# Membrane protein FAM174A (Fam174a) in Mus musculus

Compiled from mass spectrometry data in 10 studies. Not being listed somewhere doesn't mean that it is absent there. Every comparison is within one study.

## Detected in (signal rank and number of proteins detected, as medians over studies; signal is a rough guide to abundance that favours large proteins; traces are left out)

• cerebrospinal fluid [#720 of 2100 (2 studies, 560 to 890)]
• cerebellum [#4100 of 6000 (1 study)]
• peritoneal macrophages [#4400 of 6800 (1 study)]
• kidney [#4600 of 6800 (1 study)]
• hippocampus [#4700 of 6800 (1 study)]
• kidney glomerulus [#6100 of 8800 (1 study)]

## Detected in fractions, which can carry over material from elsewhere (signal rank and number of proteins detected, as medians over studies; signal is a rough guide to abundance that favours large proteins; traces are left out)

• hippocampus, cytosol [#880 of 7800 (1 study)]
• cerebral cortex, synaptosomes [#920 of 8100 (1 study)]
• cerebral cortex, cytosol [#980 of 8200 (1 study)]
• hippocampus, synaptosomes [#1200 of 8100 (1 study)]

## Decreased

• round spermatids vs late diplotene spermatocytes — sorted male germ cells from mouse testis — 1.9-fold (n=3)

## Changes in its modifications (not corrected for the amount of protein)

• S71 O-GalNAc glycosylation (Q9D3L0): Galnt3 knockout vs wild type — submandibular gland of six-month-old male mice — 1.4-fold lower (n=2)
• S91 O-GalNAc glycosylation (Q9D3L0): Galnt3 knockout vs wild type — submandibular gland of six-month-old male mice — 1.3-fold higher (n=2)